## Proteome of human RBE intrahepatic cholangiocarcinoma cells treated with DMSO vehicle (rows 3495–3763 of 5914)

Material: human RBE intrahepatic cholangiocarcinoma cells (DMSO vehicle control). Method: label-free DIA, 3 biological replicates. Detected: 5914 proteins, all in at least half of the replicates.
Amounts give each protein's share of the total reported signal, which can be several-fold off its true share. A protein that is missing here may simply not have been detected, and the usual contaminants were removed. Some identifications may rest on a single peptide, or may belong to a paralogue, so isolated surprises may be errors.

gene,amount (ppm),seen in
SLC35A4,48,3/3
VMA22,48,3/3
SLAIN2,48,3/3
MSN,48,3/3
H1-0,48,3/3
CLASP2,48,3/3
RCN1,48,3/3
SS18L2,48,3/3
CRIM1,48,3/3
NUDT16,48,3/3
SSR1,48,3/3
NSUN6,48,3/3
IKBKG,48,3/3
RAP2C,48,3/3
APOO,48,3/3
MRPL21,48,3/3
FAM114A1,48,3/3
LARP7,48,3/3
CCDC86,48,3/3
MALT1,48,3/3
NDUFB8,48,3/3
AMZ2,48,3/3
GGH,48,3/3
FASTKD2,48,3/3
MRPS9,48,3/3
PRR11,48,3/3
GNAI3,48,3/3
BCAR1,48,3/3
NSUN5,48,3/3
KLC2,48,3/3
CXXC1,48,3/3
TBC1D10B,48,3/3
AFF4,48,3/3
BCAP31,48,3/3
SNF8,48,3/3
RELCH,47,3/3
COIL,47,3/3
CKAP2,47,3/3
MYO5C,47,3/3
AFG2B,47,3/3
CHML,47,3/3
MPV17,47,3/3
ALKBH5,47,3/3
SNTB2,47,3/3
ACO1,47,3/3
ALG1,47,3/3
CHKB,47,3/3
ESS2,47,3/3
SKP1,47,3/3
DHX29,47,3/3
FAM98A,47,3/3
DNAJC1,47,3/3
ZBTB8OS,47,3/3
COQ5,47,3/3
YLPM1,47,3/3
ANXA8L1,47,3/3
PARVA,47,3/3
ATAD3B,47,3/3
PPWD1,47,3/3
DDX20,47,3/3
PDCD10,47,3/3
GID8,47,3/3
TOR3A,47,3/3
TRMT2A,47,3/3
HELZ2,47,3/3
ARHGEF40,47,3/3
DUS2,47,3/3
ZZEF1,47,3/3
DYNC1LI2,47,3/3
FAM118B,47,3/3
PSME3IP1,47,3/3
RPF1,47,3/3
ABLIM3,47,3/3
TRIP4,47,3/3
CDK11B,47,3/3
PC,47,3/3
TMA16,47,3/3
PRKAR2B,47,3/3
MAN2B1,47,3/3
KSR1,47,3/3
CTR9,47,3/3
COPS5,47,3/3
BRD8,47,3/3
CACNA2D3,47,3/3
MROH8,47,3/3
NBAS,47,3/3
MEPCE,47,3/3
FUS,47,3/3
CAMKK1,47,3/3
UBE2C,47,3/3
OXSM,47,2/3
IDH3B,46,3/3
LARS2,46,3/3
NEDD4L,46,3/3
CUTC,46,3/3
CLPTM1,46,3/3
APOBEC3C,46,3/3
ASCC2,46,3/3
DPP9,46,3/3
THOC5,46,3/3
RBM7,46,3/3
PPP4C,46,3/3
ITFG1,46,3/3
PGM3,46,3/3
MRTFB,46,3/3
DYSF,46,3/3
FBXL6,46,3/3
TRABD,46,3/3
HSF1,46,3/3
NAA20,46,3/3
ANKZF1,46,3/3
ZWINT,46,3/3
VRK1,46,3/3
ETNK2,46,2/3
CMSS1,46,3/3
PPM1F,46,3/3
SNRNP40,46,3/3
TAF8,46,3/3
CSNK1A1,46,3/3
POLR1E,46,3/3
MAN1A2,46,3/3
RAPGEF6,46,3/3
MTARC1/MTARC2,46,2/3
DPYD,46,3/3
NUBP1,46,3/3
SLMAP,46,3/3
PRKACB,46,3/3
FAT1,46,3/3
CENPO,46,3/3
CETN2,46,3/3
GNG10,46,3/3
LRRC8E,46,3/3
K7EQZ3,46,3/3
CHP1,46,3/3
UQCC3,46,3/3
SCARB2,46,3/3
MPDZ,46,3/3
ATP5MK,46,3/3
MLH1,46,3/3
PPP2R5E,46,3/3
ESF1,46,3/3
CHCHD3,46,3/3
CERT1,46,3/3
LYRM4,46,3/3
DAG1,46,3/3
SNX11,46,3/3
MED1,45,3/3
SQLE,45,3/3
NKIRAS1,45,3/3
OPA3,45,3/3
ARHGEF28,45,3/3
CDK5RAP1,45,3/3
CLASP1,45,3/3
ERC1,45,3/3
MTIF3,45,3/3
SUPT7L,45,2/3
GIGYF1,45,3/3
HMOX1,45,3/3
CLMN,45,3/3
CBLL1,45,3/3
LYPLA2,45,3/3
CUL4B,45,3/3
MTPAP,45,3/3
CHMP5,45,3/3
MRPL9,45,3/3
PLBD2,45,3/3
EPN1,45,3/3
MRPL27,45,3/3
UBR2,45,3/3
RAB31,45,3/3
RTRAF,45,3/3
ACBD3,45,3/3
NTHL1,45,3/3
UBE2F,45,3/3
GNPNAT1,45,3/3
TRIM11,45,3/3
NDUFA12,45,3/3
GNG12,45,3/3
LAMTOR3,45,3/3
GTPBP1,45,3/3
OARD1,45,3/3
CLCN7,45,3/3
PTBP2,45,3/3
PTGFRN,45,3/3
TRIM14,45,3/3
BPHL,45,3/3
EXOC2,45,3/3
PEPD,45,3/3
PANK4,45,3/3
SLC43A3,45,3/3
COA1,45,3/3
OGT,45,3/3
MASTL,45,3/3
DLG5,45,3/3
RAB32,45,3/3
SMUG1,45,3/3
MRPL55,45,3/3
ACOX1,45,3/3
FKBP15,45,3/3
KIF13B,45,3/3
HTT,45,3/3
SMC6,45,3/3
CDC27,45,3/3
VPS33B,45,3/3
TCF20,45,3/3
CD2BP2,45,3/3
STARD3,45,3/3
UNC119B,45,3/3
PPFIA1,45,3/3
MYO15B,45,3/3
CD47,45,3/3
TRUB2,45,3/3
GPATCH11,45,3/3
YY1AP1,45,3/3
NFKB2,45,3/3
ARHGAP35,45,3/3
ARHGEF11,44,3/3
TRMT10C,44,3/3
SBNO1,44,3/3
AKAP12,44,3/3
HSP90AB2P,44,3/3
EIPR1,44,3/3
ACOX3,44,3/3
NOL8,44,3/3
DDX19B,44,3/3
SMURF2,44,3/3
GTPBP10,44,3/3
CASP7,44,3/3
HEXIM1,44,3/3
VPS25,44,3/3
EIF2D,44,3/3
MICU1,44,3/3
PRPSAP1,44,3/3
CMC2,44,3/3
YKT6,44,3/3
EHMT1,44,3/3
GYS1,44,3/3
MNT,44,3/3
SP3,44,3/3
PHKB,44,3/3
SF3B6,44,3/3
SUFU,44,3/3
SPCS3,44,3/3
TOM1L1,44,3/3
KIDINS220,44,3/3
NUP133,44,3/3
KATNAL1,44,3/3
PFKFB3,44,3/3
MARF1,44,3/3
PPP3CB,44,3/3
BMP2K,44,3/3
DPEP2,44,3/3
MRPS18C,44,3/3
TBL1XR1,44,3/3
NENF,44,3/3
DDX56,44,3/3
RPE,44,3/3
MAPKAPK3,44,3/3
FAM120B,44,3/3
MAPK10,44,3/3
PFDN4,44,3/3
MAP7D3,44,3/3
RRAS2,44,3/3
FDFT1,44,3/3
ZNG1B/ZNG1A,44,3/3
RTF2,44,3/3
SPRY4,43,3/3
POLG,43,3/3
NDUFB7,43,3/3